# Chmp3 – Charged multivesicular body protein 3, Mus musculus

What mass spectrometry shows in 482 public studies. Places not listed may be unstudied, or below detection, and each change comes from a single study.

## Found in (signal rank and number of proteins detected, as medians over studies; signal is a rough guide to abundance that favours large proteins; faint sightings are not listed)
  primary neurons  no. 920 of 9200 (1 study)
  mini-oocytes  no. 780 of 6000 (1 study)
  thoracic aorta  no. 1100 of 7900 (1 study)
  cultured microglia  no. 1100 of 7000 (1 study)
  peripheral nerve  no. 740 of 2900 (1 study)
  sciatic nerve  no. 1200 of 6400 (5 studies, 800 to 1500)
  dorsal root ganglion  no. 1500 of 8800 (2 studies, 1400 to 1600)
  Hepa 1-6 cells  no. 1300 of 6100 (2 studies, 970 to 1600)
  gonadal white adipocytes  no. 1400 of 7600 (1 study)
  paw skin  no. 1400 of 6900 (2 studies)
  glomeruli  no. 1700 of 9700 (1 study)
  tenocytes  no. 1300 of 6200 (1 study)
  jejunum  no. 1300 of 5400 (3 studies, 1200 to 1300)
  large intestine  no. 1500 of 7300 (1 study)
  reticulocytes  no. 780 of 2000 (1 study)
  lung adenocarcinoma cells  no. 1300 of 5500 (1 study)
  small cell lung cancer cells  no. 1400 of 5700 (1 study)
  microglia  no. 1400 of 6100 (8 studies, middle half 1200 to 1600)
  peritoneal macrophages  no. 1500 of 6800 (1 study)
  stomach  no. 1600 of 7700 (3 studies, 1500 to 1700)
  ovary  no. 1700 of 7900 (1 study)
  kidney glomerulus  no. 1800 of 8800 (1 study)
  intestine  no. 1700 of 7600 (3 studies, 1600 to 2800)
  MEF cells  no. 1400 of 5100 (1 study)
  bone marrow  no. 1700 of 7600 (2 studies, 1500 to 2000)
  muscle-tendon junction  no. 1200 of 3400 (1 study)
  calvarial osteoblasts  no. 1400 of 4800 (1 study)
  skin  no. 1500 of 5500 (2 studies, 1400 to 1600)
  gonadal adipose tissue  no. 1600 of 6400 (1 study)
  macrophages  no. 1500 of 5500 (2 studies, 1300 to 1700)
  pluripotent stem cells  no. 1800 of 7000 (1 study)
  pancreas  no. 1800 of 7400 (2 studies, 1800 to 1900)
  hematopoietic progenitor cells  no. 1700 of 6600 (1 study)
  B16 cells  no. 1600 of 5600 (1 study)
  primary myoblasts  no. 1700 of 6000 (1 study)
  BV-2 cells  no. 1700 of 6000 (3 studies, 1500 to 3700)
  small intestine epithelium  no. 1400 of 4200 (2 studies, 1100 to 1700)
  skin fibroblasts  no. 1700 of 5400 (1 study)
  epididymal white adipose tissue  no. 1800 of 6200 (3 studies, 1400 to 2400)
  pancreatic epithelial cells  no. 1700 of 5400 (1 study)
  adipose tissue  no. 1900 of 6500 (1 study)
  spinal cord macrophages  no. 2100 of 8400 (1 study)
  lens fiber cells  no. 1100 of 2300 (1 study)
  visceral adipose tissue  no. 1900 of 6300 (2 studies, 1800 to 2000)
  pancreatic ductal adenocarcinoma xenograft (Homo sapiens with Mus musculus)  no. 1200 of 2800 (1 study)
  bone marrow neutrophils  no. 1500 of 4000 (3 studies, 1500 to 2700)
  oocytes  no. 1400 of 3700 (3 studies, 1200 to 2100)
  forebrain excitatory neurons  no. 1600 of 4700 (1 study)
  subcutaneous white adipose tissue  no. 1800 of 6100 (3 studies, 1600 to 3100)
  muscle stem cells  no. 1800 of 5900 (2 studies, 1300 to 2300)
  Hoxb8-derived macrophages  no. 1700 of 5100 (2 studies, 1500 to 1900)
  mast cells  no. 1900 of 6600 (1 study)
  bone marrow-derived macrophages  no. 1800 of 5600 (10 studies, middle half 1600 to 2100)
  ML-1 cells  no. 2000 of 7000 (1 study)
  spleen  no. 2100 of 7500 (9 studies, middle half 1800 to 2500)
  lung fibroblasts  no. 2100 of 7100 (1 study)
  immortalized macrophages  no. 1800 of 4900 (1 study)
  subcutaneous adipose tissue  no. 2000 of 6200 (2 studies, 1900 to 2100)
  lung  no. 2000 of 6300 (15 studies, middle half 1400 to 2900)
  podocytes  no. 1900 of 5500 (2 studies, 1600 to 2100)
  striatum  no. 2000 of 6500 (5 studies, 1700 to 3000)
  tendon  no. 1500 of 3600 (1 study)
  C2C12 cells  no. 2000 of 6100 (2 studies, 1900 to 2100)
  γδT17 cells  no. 2000 of 6100 (1 study)
  spinal cord neural stem cells  no. 1900 of 5400 (1 study)
  LLC cells  no. 1900 of 5500 (1 study)
  superior mesenteric artery  no. 1300 of 2400 (1 study)
  fibroblasts  no. 2300 of 7900 (1 study)
  embryonic fibroblasts  no. 2100 of 6400 (19 studies, middle half 1800 to 2400)
  neuroblastoma tumor  no. 2400 of 8200 (2 studies, 1800 to 3000)
  full-grown oocytes  no. 1600 of 3800 (2 studies, 940 to 2300)
  RAW264.7 cells (Mus musculus with Streptococcus suis)  no. 1400 of 2800 (1 study)
  bEnd.3 cells  no. 2000 of 5300 (2 studies, 1900 to 2000)
  immortalized bone marrow-derived macrophages  no. 1700 of 3900 (4 studies, 1100 to 2500)
  gastric epithelial cells  no. 1800 of 4400 (1 study)
  granulosa cells  no. 1500 of 3200 (1 study)
  intestinal epithelial cells  no. 2300 of 7300 (1 study)
  pelvis  no. 2100 of 6100 (1 study)
  femur  no. 2200 of 6200 (1 study)
  pancreatic cancer cells  no. 2300 of 7100 (1 study)
  blood myeloid cells  no. 2100 of 6000 (1 study)
  cerebellum  no. 2300 of 6600 (5 studies, 1700 to 3900)
  cerebral cortex  no. 2300 of 6600 (9 studies, middle half 2200 to 2600)
  soleus muscle  no. 2000 of 4900 (4 studies, 1300 to 2900)
  aorta  no. 1900 of 4400 (3 studies, 1600 to 2000)
  forearm bone  no. 2300 of 6400 (1 study)
  NIH-3T3 cells  no. 2000 of 4900 (5 studies, 1200 to 2700)
  frontal cortex  no. 2100 of 5400 (2 studies, 1800 to 2500)
  spermatocytes  no. 2400 of 7000 (1 study)
  B16-F10 cells  no. 2500 of 7400 (1 study)
  iKras PDAC cells  no. 2100 of 5100 (1 study)
  RAW264.7 cells  no. 2100 of 5300 (3 studies, 1700 to 2700)
  T cells  no. 2400 of 6800 (2 studies, 2000 to 2900)
  spinal cord  no. 2200 of 5400 (2 studies, 2000 to 2400)
  CD4+ T cells  no. 2600 of 7100 (7 studies, 1700 to 3200)
  hippocampus  no. 2200 of 5200 (25 studies, middle half 1700 to 2700)
  bone marrow-derived macrophages (Mus musculus with Mycobacterium avium)  no. 1400 of 2100 (1 study)
  small intestine  no. 2400 of 6000 (2 studies, 2000 to 2700)
  glomerular endothelial cells  no. 1900 of 4000 (1 study)
  mesangial cells  no. 1800 of 3500 (1 study)
  primary hepatocytes  no. 2200 of 4900 (2 studies, 1700 to 2600)
  brain  no. 2400 of 6000 (29 studies, middle half 2100 to 3100)
  cardiac endothelial cells  no. 1400 of 2100 (1 study)
  pancreatic cancer organoids  no. 2200 of 5100 (1 study)
  Neuro-2a cells  no. 2700 of 7200 (2 studies, 1800 to 3500)
  cytotoxic T cells  no. 2600 of 6700 (4 studies, 2200 to 3700)
  muscle  no. 1900 of 3500 (1 study)
  GT1-7 cells  no. 1900 of 3700 (1 study)
  preosteoclasts  no. 2400 of 5600 (1 study)
  kidney tubules  no. 2500 of 6100 (2 studies, 2400 to 2600)
  MII oocytes  no. 2300 of 5200 (2 studies, 1700 to 2900)
  thalamus  no. 3000 of 8800 (1 study)
  liver  no. 2400 of 5500 (59 studies, middle half 2100 to 2700)
  colon epithelium (Mus musculus with Citrobacter rodentium)  no. 2600 of 6300 (1 study)
  J774A.1 cells  no. 2500 of 5900 (1 study)
  late 1-cell embryo  no. 2300 of 5200 (2 studies, 1600 to 3100)
  brain endothelial cells  no. 2400 of 5500 (3 studies, 2300 to 3900)
  late 2-cell embryo  no. 2400 of 5200 (2 studies, 1500 to 3200)
  colon (Mus musculus with Citrobacter rodentium)  no. 2200 of 4700 (1 study)
  heart  no. 2200 of 4700 (14 studies, middle half 1800 to 2500)
  cortical astrocytes  no. 2600 of 6500 (1 study)
  thymus  no. 2900 of 7800 (3 studies, 2000 to 3000)
  blood plasma  no. 1600 of 2400 (1 study)
  colon  no. 2200 of 4400 (8 studies, middle half 1800 to 2300)
  N9 microglia  no. 2600 of 6300 (1 study)
  embryonic stem cells  no. 2400 of 5300 (20 studies, middle half 1600 to 3000)
  forebrain  no. 2900 of 7600 (1 study)
  AML12 cells  no. 2100 of 4100 (3 studies, 1300 to 2500)
  activated B cells  no. 3000 of 7800 (2 studies, 2600 to 3300)
  lens  no. 1900 of 3100 (2 studies, 1700 to 2000)
  spermatogonia  no. 2900 of 7300 (1 study)
  brown adipose tissue  no. 2500 of 5300 (6 studies, 1900 to 2800)
  hypothalamus  no. 2600 of 6000 (5 studies, 2000 to 3200)
  BMA3.1A7 cells  no. 2500 of 5500 (1 study)
  blood basophils  no. 2100 of 3700 (1 study)
  C2C12 myotubes  no. 2100 of 3800 (3 studies, 1100 to 3800)
  cardiac outflow tract  no. 2700 of 6200 (1 study)
  naive CD4+ T cells  no. 2100 of 3800 (1 study)
  heart left ventricle  no. 2300 of 4600 (4 studies, 2000 to 3300)
  corpus callosum  no. 2500 of 5100 (2 studies, 2300 to 2600)
  retina  no. 2700 of 5900 (4 studies, 2400 to 3200)
  calvaria  no. 2300 of 4600 (1 study)
  cardiomyocytes  no. 2700 of 5800 (2 studies, 2300 to 3000)
  saliva  no. 1800 of 2700 (1 study)
  osteoclasts  no. 2100 of 3400 (1 study)
  lung neutrophils  no. 2200 of 4000 (2 studies, 1700 to 2800)
  testis  no. 3000 of 7200 (5 studies, 2300 to 3500)
  embryo  no. 2600 of 5400 (2 studies, 2200 to 3100)
  LM3 cells  no. 2700 of 5800 (1 study)
  spinal cord stem cell cultures  no. 2500 of 4900 (1 study)
  cerebrospinal fluid  no. 1900 of 2800 (1 study)
  pericytes  no. 2600 of 5000 (1 study)
  somites  no. 3200 of 7500 (1 study)
  hippocampal neurons  no. 3100 of 7300 (2 studies, 2900 to 3400)
  Paneth cells  no. 2500 of 4600 (1 study)
  3T3-L1 adipocytes  no. 2000 of 3000 (1 study)
  reprogrammed hepatocytes  no. 2300 of 3800 (1 study)
  splenic red pulp macrophages  no. 3000 of 6400 (1 study)
  submandibular gland  no. 2200 of 3600 (1 study)
  CGR8 cells  no. 2900 of 6000 (1 study)
  proximal colon  no. 2900 of 5900 (1 study)
  embryonic cerebral cortex  no. 3000 of 6200 (2 studies, 2600 to 3300)
  synovial fluid cells  no. 2100 of 3100 (1 study)
  cultured hippocampal neurons  no. 2500 of 4400 (1 study)
  distal colon  no. 2900 of 6000 (1 study)
  cortex  no. 2800 of 5400 (2 studies, 2400 to 3200)
  skeletal muscle  no. 2300 of 3800 (5 studies, 1500 to 2600)
  liver sinusoidal endothelial cells  no. 3100 of 6500 (1 study)
  left ventricle  no. 2700 of 4900 (3 studies, 2500 to 2800)
  kidney  no. 3000 of 6000 (15 studies, middle half 2300 to 3300)
  forepaw  no. 2300 of 3500 (1 study)
  CD8+ T cells  no. 3200 of 6800 (10 studies, middle half 2200 to 3600)
  diaphragm  no. 3000 of 6100 (1 study)
  cancer-associated fibroblasts  no. 2900 of 5500 (1 study)
  CLU177 cells  no. 2500 of 4100 (1 study)
  nucleus accumbens  no. 2800 of 5400 (1 study)
  anterior presomitic mesoderm  no. 3400 of 7500 (1 study)
  ileum  no. 3000 of 6100 (1 study)
  right ventricle  no. 2800 of 5000 (2 studies, 2800 to 2900)
  glomerulus  no. 2600 of 4200 (5 studies, 840 to 4200)
  head  no. 3000 of 5800 (1 study)
  B cells  no. 3300 of 6800 (2 studies, 2800 to 3800)
  lymph node T cells  no. 3400 of 7000 (1 study)
  fetal liver HSPCs  no. 2500 of 3800 (1 study)
  hepatocytes  no. 3300 of 6600 (3 studies, 2100 to 4500)
  T-cell blasts  no. 2600 of 4100 (1 study)
  alveolar macrophages  no. 2600 of 4000 (1 study)
  gastruloids  no. 3000 of 5500 (1 study)
  round spermatids  no. 3200 of 6100 (2 studies, 3000 to 3400)
  pancreatic islets  no. 3500 of 7200 (4 studies, 3100 to 5000)
  posterior presomitic mesoderm  no. 3600 of 7400 (1 study)
  colon epithelial cells  no. 3200 of 5800 (4 studies, 2300 to 5000)
  bone marrow monocytes  no. 2700 of 4200 (1 study)
  Paneth cells (Mus musculus with Salmonella enterica)  no. 2800 of 4600 (1 study)
  spleen B cells  no. 3200 of 5900 (2 studies, 2800 to 3600)
  cecum  no. 2700 of 4200 (1 study)
  left atrium  no. 3100 of 5300 (2 studies, 2900 to 3300)
  cortical cultures  no. 2800 of 4200 (1 study)
  MutuDC cells  no. 3100 of 5200 (1 study)
  MIN6 cells  no. 3900 of 8300 (1 study)
  sublingual gland  no. 2700 of 3900 (1 study)
  right atrium  no. 3200 of 5500 (1 study)
  preCFU-E bone marrow progenitors  no. 2900 of 4400 (1 study)
  Ba/F3 cells  no. 3100 of 5300 (2 studies, 3100 to 3200)
  cortical neurons  no. 3400 of 6000 (5 studies, 2000 to 5100)
  prefrontal cortex  no. 3300 of 5600 (4 studies, 1000 to 4000)
  cortical cultures (Mus musculus with Human alphaherpesvirus 1)  no. 2800 of 4100 (1 study)
  naive CD8+ T cells  no. 3000 of 4700 (2 studies, 2700 to 3300)
  neocortex  no. 3200 of 5100 (1 study)
  NSC-34 cells  no. 3500 of 6300 (1 study)
  IMG microglial cells  no. 3900 of 7700 (2 studies, 3200 to 4600)
  E0771 cells  no. 3400 of 6000 (1 study)
  Th2 cells  no. 3700 of 7100 (1 study)
  astrocytes  no. 3700 of 6800 (2 studies, 2600 to 4700)
  MH22a cells  no. 3800 of 6300 (1 study)
  mIMCD3 cells  no. 3600 of 5400 (1 study)
  bone marrow inflammatory monocytes  no. 4100 of 6700 (1 study)
  blood progenitor cells  no. 4700 of 8300 (1 study)
  embryo head  no. 4600 of 7400 (1 study)
  hepatoma cells  no. 5600 of 8600 (1 study)

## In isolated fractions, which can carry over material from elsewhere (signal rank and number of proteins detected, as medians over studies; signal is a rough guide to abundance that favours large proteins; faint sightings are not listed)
  blood plasma, extracellular vesicles  no. 410 of 1500 (1 study)
  T-cell blasts, exosomes  no. 620 of 3100 (1 study)
  T-cell blasts, T-cell immunological synaptosomes  no. 800 of 3300 (1 study)
  dermal microvascular endothelial cells, extracellular vesicles  no. 860 of 3300 (1 study)
  E0771 LM2 cells, plasma membrane  no. 880 of 3300 (1 study)
  cerebral cortex, cytosol  no. 1400 of 8200 (1 study)
  bone marrow, cytoplasm  no. 1400 of 7300 (1 study)
  brain endothelial cells, extracellular vesicles  no. 1200 of 4900 (1 study)
  MH-S cells, extracellular vesicles  no. 1200 of 4300 (1 study)
  hippocampus, cytosol  no. 1700 of 7800 (1 study)
  brain microvessels, microvascular fragments  no. 1900 of 9100 (1 study)
  bone marrow neutrophils, neutrophil extracellular traps  no. 1300 of 4600 (1 study)
  cerebral cortex, synaptosomes  no. 2000 of 8100 (1 study)
  C2C12 cells, cytoplasm  no. 1800 of 6900 (1 study)
  striatum, synaptosomes  no. 2100 of 7800 (1 study)
  hippocampus, synaptosomes  no. 2200 of 8100 (1 study)
  embryonic stem cells, chromatin  no. 2400 of 7900 (1 study)

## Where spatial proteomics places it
  actin cytoskeleton  E14TG2a cells
  cytoplasm  liver

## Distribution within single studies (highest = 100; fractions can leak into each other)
  microglia 100, cultured microglia 95, BV-2 cells 49
  stomach 100, large intestine 97, subcutaneous white adipose tissue 94, spleen 90, down to lung 30
  fractions of 4T1 cells: small extracellular vesicles 100, motile vesicles 26, large extracellular vesicles 25, blebbisomes 16, down to 2800 g pellet 10

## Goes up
  trametinib plus nintedanib (7 days) vs untreated, in secreted proteins in concentrated culture supernatant of mouse 9091 pancreatic cancer cells: 1.6x (n=3)
  LPS + IL-4 stimulation vs naive, in primary B cells from mouse lymph nodes, activated in culture: 2x (n=3)
  rapamycin vs no rapamycin, both with anti-IgM + anti-CD40 + IL-4, in primary B cells from mouse lymph nodes, activated in culture: 2.4x (n=3)
  Acly shRNA knockdown vs control, in mouse C3H10T1/2 cells: 1.7x (n=3)
  heterozygous Chchd10 mutant knock-in vs wild type, in heart tissue of mice: 1.8x (n=4)
  Barth syndrome model vs wild type, both given solvent, in heart tissue of mice: quantified only in Barth model (n=3)
  E15.5 vs E14, in neocortex lysate of CD-1 mice: 1.6x (n=3)
  valinomycin vs vehicle, in mouse NIH-3T3 fibroblasts: 2.1x (n=3)
  postnatal day 15 vs day 10, in oocytes isolated from mouse ovaries: 1.5x (n=6)
  24 h 2D culture of primary hepatocytes vs whole liver, in primary hepatocytes isolated from liver of adult male C57BL/6NTac mice and 2D-cultured vs liver of adult male C57BL/6NTac mice: quantified only in Cultured 24 h (n=8)
  p300/CBP double knockout (day 5) vs wild type, in tibialis anterior skeletal muscle of adult mice: 1.4x (n=3)

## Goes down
  activated vs naive, in primary B cells from mouse lymph nodes: 1.8x (n=3)
  wild-type C. rodentium-attached cells (6 dpi) vs uninfected, in EpCAM+ colonic epithelial cells sorted from distal colon of C57BL/6 mice: 1.3x (n=3)
  C. rodentium-attached vs non-attached cells, wild-type infection at 6 dpi, in EpCAM+ colonic epithelial cells sorted from distal colon of C57BL/6 mice: 1.6x (n=3)
  C. rodentium-attached vs non-attached cells, CRM12 infection at 6 dpi, in EpCAM+ colonic epithelial cells sorted from distal colon of C57BL/6 mice: 1.3x (n=3)
  CYLD-deficient vs wild-type, day 4 of reprogramming, in mouse embryonic fibroblasts and early iPSC colonies during reprogramming with Yamanaka factors: 2x (n=3)
  serum/LIF steady state vs 2iL ground state, in mouse E14Tg2a embryonic stem cells: 1.8x (n=3)
  30% caloric restriction vs ad libitum feeding, both with vehicle, in kidney of adult male C57Bl6 mice: quantified only in ad libitum (n=5)
  osmotic stress (sucrose 450 mosm/L, 24 h) vs control medium, both mock transfected, in mouse embryonic fibroblast (MEF) cells: 1.6x (n=5)
  APP NL-G-F knock-in vs wild type, 12 months old, in CD11b-positive microglia isolated from cerebrum of mice: 1.5x (n=3)
  morula vs 8-cell embryo, in mouse oocytes and preimplantation embryos: 1.6x (n=3)

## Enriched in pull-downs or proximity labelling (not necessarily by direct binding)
  HOXA5 pull-down vs IgG control, in chromatin immunoprecipitates from formaldehyde-crosslinked lung of C57BL/6N mice: quantified only in HOXA5 (n=4)
  TMEM192-3xHA anti-HA LysoIP vs untagged background, cells without human APOE, in anti-HA lysosome immunoprecipitates from mouse Neuro-2a neuroblastoma cells: 18x (n=3)
  TMEM192-3xHA anti-HA LysoIP vs untagged background, cells expressing human APOE4, in anti-HA lysosome immunoprecipitates from mouse Neuro-2a neuroblastoma cells: 11x (n=3)
  anti-DDX41 pull-down from wild-type vs IgG control pull-down, in anti-DDX41 or IgG immunoprecipitates from mouse retina: 21x (n=4)

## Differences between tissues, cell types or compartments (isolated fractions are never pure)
  MoVes vs small EVs, in extracellular vesicles from mouse 4T1 breast cancer cells: 2.6x lower (n=3)
  isolated brain endothelial cells vs full brain tissue, in Mus musculus: 1.6x higher (n=4)
  kidney vs liver, ZT4, in Mus musculus nuclear extract: 1.6x higher (n=3)
  pDC vs cDC2, in Mus musculus: 1.6x lower (n=4)
  TIS vs parental cell lysate, in Mus musculus T-cell blasts: 13x higher (n=3)
  exosomes vs parental cell lysate, in Mus musculus T-cell blasts: 32x higher (n=3)
  TIS vs parental cell lysate, in Mus musculus T-cell blasts: 22x higher (n=3)
  exosomes vs parental cell lysate, in Mus musculus T-cell blasts: 13x higher (n=3)